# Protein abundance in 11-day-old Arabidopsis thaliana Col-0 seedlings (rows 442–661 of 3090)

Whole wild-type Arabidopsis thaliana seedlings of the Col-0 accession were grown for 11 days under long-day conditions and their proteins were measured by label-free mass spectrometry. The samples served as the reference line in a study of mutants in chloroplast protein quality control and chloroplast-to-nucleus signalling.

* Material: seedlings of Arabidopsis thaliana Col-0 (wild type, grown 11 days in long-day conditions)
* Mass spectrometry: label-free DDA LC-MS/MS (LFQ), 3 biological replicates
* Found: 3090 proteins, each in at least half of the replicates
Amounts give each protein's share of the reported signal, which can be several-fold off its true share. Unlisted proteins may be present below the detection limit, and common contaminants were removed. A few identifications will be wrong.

442. VHA-H – V-type proton ATPase subunit H  270 ppm
443. PDX11 – Pyridoxal 5'-phosphate synthase subunit PDX1.1  260 ppm
444. RPS20A – Small ribosomal subunit protein uS10z/uS10x  260 ppm
445. CLPB3 – Chaperone protein ClpB3, chloroplastic  260 ppm
446. At1g02475 – Polyketide cyclase/dehydrase and lipid transport superfamily protein  260 ppm
447. RBG8 – Glycine-rich RNA-binding protein 8  260 ppm
448. CYP19-1 – Peptidyl-prolyl cis-trans isomerase CYP19-1  260 ppm
449. JAL34 – Jacalin-related lectin 34  260 ppm
450. GRF10 – 14-3-3-like protein GF14 epsilon  260 ppm
451. FKBP16-3 – Peptidyl-prolyl cis-trans isomerase FKBP16-3, chloroplastic  260 ppm
452. RPL24B/RPL24A – Large ribosomal subunit protein eL24y  260 ppm
453. UGP2 – UTP--glucose-1-phosphate uridylyltransferase 2  250 ppm
454. At2g27680 – NAD(P)-linked oxidoreductase superfamily protein  250 ppm
455. NDPK3 – Nucleoside diphosphate kinase III, chloroplastic/mitochondrial  250 ppm
456. OHP2 – Light-harvesting complex-like protein OHP2, chloroplastic  250 ppm
457. GSTL3 – Glutathione S-transferase L3  250 ppm
458. At2g35410 – RNA-binding (RRM/RBD/RNP motifs) family protein  250 ppm
459. POP2 – Gamma-aminobutyrate transaminase POP2, mitochondrial  250 ppm
460. CPN60B2 – Chaperonin 60 subunit beta 2, chloroplastic  250 ppm
461. RPS15AA – Small ribosomal subunit protein uS8z/uS8w  250 ppm
462. THFS – Formate--tetrahydrofolate ligase  250 ppm
463. AT5G08050.1 – Protein of unknown function (DUF1118)  250 ppm
464. MPPalpha1 – Probable mitochondrial-processing peptidase subunit alpha-1, mitochondrial  240 ppm
465. PPOX1 – Protoporphyrinogen oxidase 1, chloroplastic  240 ppm
466. PDX13 – Pyridoxal 5'-phosphate synthase subunit PDX1.3  240 ppm
467. rps19 – Small ribosomal subunit protein uS19c  240 ppm
468. GSL-OH – Probable 2-oxoacid dependent dioxygenase  240 ppm
469. APM1 – Aminopeptidase M1  240 ppm
470. HTR4/At1g75600 – Histone H3.3  240 ppm
471. GEP – Probable glutamyl endopeptidase, chloroplastic  240 ppm
472. LTPG1 – Non-specific lipid transfer protein GPI-anchored 1  240 ppm
473. NADP-ME2 – NADP-dependent malic enzyme 2  240 ppm
474. BAM3 – Beta-amylase 3, chloroplastic  240 ppm
475. At1g62780 – unknown protein  240 ppm
476. PORB – Protochlorophyllide reductase B, chloroplastic  240 ppm
477. ALAAT1 – Alanine aminotransferase 1, mitochondrial  240 ppm
478. At3g20820 – Leucine-rich repeat (LRR) family protein  240 ppm
479. At2g34460 – Uncharacterized protein At2g34460, chloroplastic  240 ppm
480. RGGC – RGG repeats nuclear RNA binding protein C  240 ppm
481. RPS23B/RPS23A – Small ribosomal subunit protein uS12y  240 ppm
482. At1g30230 – Elongation factor 1-delta 1  240 ppm
483. RPT1A – 26S proteasome regulatory subunit 7 homolog A  240 ppm
484. At3g58140 – Phenylalanine--tRNA ligase, chloroplastic/mitochondrial  240 ppm
485. ERD14 – Dehydrin ERD14  230 ppm
486. DEGP1 – Protease Do-like 1, chloroplastic  230 ppm
487. RPS26C/RPS26A/RPS26B – Small ribosomal subunit protein eS26x  230 ppm
488. AT5G38660 – acclimation of photosynthesis to environment  230 ppm
489. At1g24360 – 3-oxoacyl-[acyl-carrier-protein] reductase, chloroplastic  230 ppm
490. RPS10 – Small ribosomal subunit protein uS10c  230 ppm
491. At2g45180 – Bifunctional inhibitor/lipid-transfer protein/seed storage 2S albumin superfamily protein  230 ppm
492. NAI2 – TSA1-like protein  230 ppm
493. LAP1 – Leucine aminopeptidase 1  230 ppm
494. At3g59780 – Rhodanese/Cell cycle control phosphatase superfamily protein  230 ppm
495. PRXIIF – Peroxiredoxin-2F, mitochondrial  220 ppm
496. GWD3 – Phosphoglucan, water dikinase, chloroplastic  220 ppm
497. MSRB2 – Peptide methionine sulfoxide reductase B2, chloroplastic  220 ppm
498. VHA-B1/VHA-B3 – V-type proton ATPase subunit B1  220 ppm
499. UBA1 – Ubiquitin-activating enzyme E1 1  220 ppm
500. VHA-G1 – V-type proton ATPase subunit G1  220 ppm
501. PKP1 – Plastidial pyruvate kinase 1, chloroplastic  220 ppm
502. GASA1 – Gibberellin-regulated protein 1  220 ppm
503. YCF54 – Protein YCF54, chloroplastic  220 ppm
504. CCT8 – T-complex protein 1 subunit theta  220 ppm
505. ZEP – Zeaxanthin epoxidase, chloroplastic  220 ppm
506. GAD2 – Glutamate decarboxylase 2  220 ppm
507. At1g23190 – Probable phosphoglucomutase, cytoplasmic 1  220 ppm
508. PGM2 – Probable 2,3-bisphosphoglycerate-independent phosphoglycerate mutase 2  220 ppm
509. GSA2 – Glutamate-1-semialdehyde 2,1-aminomutase 2, chloroplastic  220 ppm
510. TOC75-3 – Protein TOC75-3, chloroplastic  220 ppm
511. ATPC – ATP synthase subunit gamma, mitochondrial  220 ppm
512. At5g07030 – Eukaryotic aspartyl protease family protein  220 ppm
513. AT2G30200.1 – catalytics  220 ppm
514. RPL29 – Large ribosomal subunit protein uL29c  220 ppm
515. At3g54400 – Eukaryotic aspartyl protease family protein  220 ppm
516. HSP70-10 – Heat shock 70 kDa protein 10, mitochondrial  210 ppm
517. FKBP13 – Peptidyl-prolyl cis-trans isomerase FKBP13, chloroplastic  210 ppm
518. DIT2-1 – Dicarboxylate transporter 2.1, chloroplastic  210 ppm
519. RPL8A – Large ribosomal subunit protein uL2z  210 ppm
520. AT5G14260 – Rubisco methyltransferase family protein  210 ppm
521. RCA – Ribulose bisphosphate carboxylase/oxygenase activase, chloroplastic  210 ppm
522. IIL1 – 3-isopropylmalate dehydratase large subunit, chloroplastic  210 ppm
523. OMT1 – Flavone 3'-O-methyltransferase 1  210 ppm
524. RPL13AA – Large ribosomal subunit protein uL13z  210 ppm
525. BTR1 – Protein BTR1  210 ppm
526. GSA1 – Glutamate-1-semialdehyde 2,1-aminomutase 1, chloroplastic  210 ppm
527. At3g61260 – Uncharacterized protein At3g61260  210 ppm
528. At5g39570 – Uncharacterized protein At5g39570  210 ppm
529. HCF173 – Protein HIGH CHLOROPHYLL FLUORESCENCE PHENOTYPE 173, chloroplastic  210 ppm
530. RPS2B/RPS2A – Small ribosomal subunit protein uS5y/uS5u/uS5v  210 ppm
531. GRF3 – 14-3-3-like protein GF14 psi  210 ppm
532. BOU – Mitochondrial carnitine/acylcarnitine carrier-like protein  200 ppm
533. CAD7 – Cinnamyl alcohol dehydrogenase 7  200 ppm
534. CRT1 – Calreticulin-1  200 ppm
535. VDAC2 – Mitochondrial outer membrane protein porin 2  200 ppm
536. ACBP6 – Acyl-CoA-binding domain-containing protein 6  200 ppm
537. At2g19940 – Probable N-acetyl-gamma-glutamyl-phosphate reductase, chloroplastic  200 ppm
538. XTH4 – Xyloglucan endotransglucosylase/hydrolase protein 4  200 ppm
539. AT4G18810 – NAD(P)-binding Rossmann-fold superfamily protein  200 ppm
540. rps14 – Small ribosomal subunit protein uS14c  200 ppm
541. HEME1 – Uroporphyrinogen decarboxylase 1, chloroplastic  200 ppm
542. GSTU5 – Glutathione S-transferase U5  200 ppm
543. PRXIIB – Peroxiredoxin-2B  200 ppm
544. MTHFR2 – Methylenetetrahydrofolate reductase (NADH) 2  200 ppm
545. accD – Acetyl-coenzyme A carboxylase carboxyl transferase subunit beta, chloroplastic  200 ppm
546. CCT7 – T-complex protein 1 subunit eta  200 ppm
547. PAG1 – Proteasome subunit alpha type-3  200 ppm
548. PIP2-7 – Aquaporin PIP2-7  200 ppm
549. At5g27470 – Serine--tRNA ligase, cytoplasmic  200 ppm
550. VHA-D – V-type proton ATPase subunit D  200 ppm
551. PGD2 – 6-phosphogluconate dehydrogenase, decarboxylating 2  200 ppm
552. rps11 – Small ribosomal subunit protein uS11c  200 ppm
553. APS1 – ATP sulfurylase 1, chloroplastic  200 ppm
554. PNP1 – Polyribonucleotide nucleotidyltransferase 1, chloroplastic  200 ppm
555. CPN10-2 – 10 kDa chaperonin 2, chloroplastic  200 ppm
556. BGLU44 – Beta-glucosidase 44  200 ppm
557. WIN1 – Acetylornithine aminotransferase, chloroplastic/mitochondrial  200 ppm
558. TUBB5 – Tubulin beta-5 chain  200 ppm
559. PDIL2-1 – Protein disulfide-isomerase like 2-1  200 ppm
560. RPS28A – Small ribosomal subunit protein eS28z/eS28y  190 ppm
561. RAF1.1 – Rubisco accumulation factor 1.1, chloroplastic  190 ppm
562. PGDH1 – D-3-phosphoglycerate dehydrogenase 1, chloroplastic  190 ppm
563. RPS3AB – Small ribosomal subunit protein eS1y  190 ppm
564. LTA2 – Dihydrolipoyllysine-residue acetyltransferase component 4 of pyruvate dehydrogenase complex, chloroplastic  190 ppm
565. AT1G74730.1 – Protein of unknown function (DUF1118)  190 ppm
566. At3g11710 – Lysine--tRNA ligase, cytoplasmic  190 ppm
567. MDAR2 – Monodehydroascorbate reductase 2  190 ppm
568. AT5G17710.1 – Co-chaperone GrpE family protein  190 ppm
569. RPL28 – Large ribosomal subunit protein bL28c  190 ppm
570. AT5G66530 – Galactose mutarotase-like superfamily protein  190 ppm
571. ABCG36/ABCG35 – ABC transporter G family member 36  190 ppm
572. MPH1 – Protein MAINTENANCE OF PSII UNDER HIGH LIGHT 1  190 ppm
573. EMB3003 – Dihydrolipoyllysine-residue acetyltransferase component 5 of pyruvate dehydrogenase complex, chloroplastic  190 ppm
574. HSP70-9 – Heat shock 70 kDa protein 9, mitochondrial  190 ppm
575. AT1G15140.1 – FAD/NAD(P)-binding oxidoreductase  190 ppm
576. HHL1 – Protein HHL1, chloroplastic  190 ppm
577. clpP1 – Chloroplastic ATP-dependent Clp protease proteolytic subunit 1  190 ppm
578. CCT1 – T-complex protein 1 subunit alpha  190 ppm
579. CLPR4 – ATP-dependent Clp protease proteolytic subunit-related protein 4, chloroplastic  190 ppm
580. RPS27AC/RPS27AB/RPS27AA – Ubiquitin-ribosomal protein eS31x fusion protein  190 ppm
581. VHA-a3 – V-type proton ATPase subunit a3  180 ppm
582. At4g22670 – FAM10 family protein At4g22670  180 ppm
583. At3g12390 – Nascent polypeptide-associated complex subunit alpha-like protein 1  180 ppm
584. At1g29670 – GDSL esterase/lipase At1g29670  180 ppm
585. PPD6 – PsbP domain-containing protein 6, chloroplastic  180 ppm
586. ALS – Acetolactate synthase, chloroplastic  180 ppm
587. CCD1 – Carotenoid 9,10(9',10')-cleavage dioxygenase 1  180 ppm
588. SPP – Stromal processing peptidase, chloroplastic  180 ppm
589. AMY3 – Alpha-amylase 3, chloroplastic  180 ppm
590. PNSL5 – Photosynthetic NDH subunit of lumenal location 5, chloroplastic  180 ppm
591. REC1 – Protein REDUCED CHLOROPLAST COVERAGE 1  180 ppm
592. DEGP2 – Protease Do-like 2, chloroplastic  180 ppm
593. COR15B – Protein COLD-REGULATED 15B, chloroplastic  180 ppm
594. CHLH – Magnesium-chelatase subunit ChlH, chloroplastic  180 ppm
595. At4g27700 – Rhodanese-like domain-containing protein 14, chloroplastic  180 ppm
596. TIF3A1 – Eukaryotic translation initiation factor 3 subunit A  180 ppm
597. RFS6 – Probable galactinol--sucrose galactosyltransferase 6  180 ppm
598. GDH2 – Glutamate dehydrogenase 2  180 ppm
599. DHS2 – Phospho-2-dehydro-3-deoxyheptonate aldolase 2, chloroplastic  180 ppm
600. At3g62120 – Proline--tRNA ligase, cytoplasmic  180 ppm
601. CLPR2 – ATP-dependent Clp protease proteolytic subunit-related protein 2, chloroplastic  180 ppm
602. At3g13930 – Dihydrolipoyllysine-residue acetyltransferase component 2 of pyruvate dehydrogenase complex, mitochondrial  180 ppm
603. At5g35170 – Adenylate kinase 5, chloroplastic  180 ppm
604. ML3 – MD-2-related lipid-recognition protein 3  180 ppm
605. PME3 – Pectinesterase/pectinesterase inhibitor 3  180 ppm
606. CAO – Signal recognition particle 43 kDa protein, chloroplastic  180 ppm
607. At1g17220 – Translation initiation factor IF-2, chloroplastic  180 ppm
608. At1g73230 – Nascent polypeptide-associated complex subunit beta  180 ppm
609. RPL32A – Large ribosomal subunit protein eL32z  170 ppm
610. RPS16-1 – Small ribosomal subunit protein bS16cy  170 ppm
611. SFGH – S-formylglutathione hydrolase  170 ppm
612. UPP – Uracil phosphoribosyltransferase, chloroplastic  170 ppm
613. ACT7 – Actin-7  170 ppm
614. LPD2 – Dihydrolipoyl dehydrogenase 2, chloroplastic  170 ppm
615. SHM3 – Serine hydroxymethyltransferase 3, chloroplastic  170 ppm
616. PAE7 – Pectin acetylesterase 7  170 ppm
617. At1g78850 – EP1-like glycoprotein 3  170 ppm
618. RPS14B – Small ribosomal subunit protein uS11y  170 ppm
619. DHQS – 3-dehydroquinate synthase, chloroplastic  170 ppm
620. PKP2 – Plastidial pyruvate kinase 2  170 ppm
621. ASPG1 – Protein ASPARTIC PROTEASE IN GUARD CELL 1  170 ppm
622. CAD4 – Cinnamyl alcohol dehydrogenase 4  170 ppm
623. RPL7C – Large ribosomal subunit protein uL30x  170 ppm
624. RPS7C – Small ribosomal subunit protein eS7x  170 ppm
625. CORI3 – Cystine lyase CORI3  170 ppm
626. PAP4 – Probable plastid-lipid-associated protein 4, chloroplastic  170 ppm
627. HACL – 2-hydroxyacyl-CoA lyase  170 ppm
628. RPS27A/RPS27B – Small ribosomal subunit protein eS27z  170 ppm
629. EIF4A1 – Eukaryotic initiation factor 4A-1  160 ppm
630. VDE1 – Violaxanthin de-epoxidase, chloroplastic  160 ppm
631. FKBP16-4 – Peptidyl-prolyl cis-trans isomerase FKBP16-4, chloroplastic  160 ppm
632. TIF4A-2 – Eukaryotic initiation factor 4A-2  160 ppm
633. CCT3 – T-complex protein 1 subunit gamma  160 ppm
634. FUM1 – Fumarate hydratase 1, mitochondrial  160 ppm
635. CSY4 – Citrate synthase 4, mitochondrial  160 ppm
636. TSB1/TSB2 – Tryptophan synthase beta chain 1, chloroplastic  160 ppm
637. AT1G45201.2 – triacylglycerol lipase-like 1  160 ppm
638. At1g42960 – expressed protein localized to the inner membrane of the chloroplast.  160 ppm
639. CNX1 – Calnexin homolog 1  160 ppm
640. BGLU18 – Beta-D-glucopyranosyl abscisate beta-glucosidase  160 ppm
641. At2g44640 – FUNCTIONS IN: molecular_function unknown  160 ppm
642. SEC31B – Protein transport protein SEC31 homolog B  160 ppm
643. RPT2A/RPT2B – 26S proteasome regulatory subunit 4 homolog A  160 ppm
644. rpl23-A – Large ribosomal subunit protein uL23cz/uL23cy  160 ppm
645. NAA15 – N-terminal acetyltransferase A complex auxiliary subunit NAA15  160 ppm
646. EMB1144 – Chorismate synthase, chloroplastic  160 ppm
647. RPS10B – Small ribosomal subunit protein eS10y  160 ppm
648. LTPG6 – Non-specific lipid transfer protein GPI-anchored 6  160 ppm
649. EMB1467 – NADH dehydrogenase [ubiquinone] iron-sulfur protein 1, mitochondrial  160 ppm
650. CBSX2 – CBS domain-containing protein CBSX2, chloroplastic  160 ppm
651. PAP12 – Probable plastid-lipid-associated protein 12, chloroplastic  160 ppm
652. TIC40 – Protein TIC 40, chloroplastic  150 ppm
653. At3g62530 – ARM repeat superfamily protein  150 ppm
654. CBSX3 – CBS domain-containing protein CBSX3, mitochondrial  150 ppm
655. At1g74260 – Probable phosphoribosylformylglycinamidine synthase, chloroplastic/mitochondrial  150 ppm
656. PSRP6 – Large ribosomal subunit protein cL38  150 ppm
657. At2g44920 – Thylakoid lumenal 15 kDa protein 1, chloroplastic  150 ppm
658. At1g60710 – Probable aldo-keto reductase 4  150 ppm
659. RPS24A – Small ribosomal subunit protein eS24z  150 ppm
660. ZDS1 – Zeta-carotene desaturase, chloroplastic/chromoplastic  150 ppm
661. DAPF – Diaminopimelate epimerase, chloroplastic  150 ppm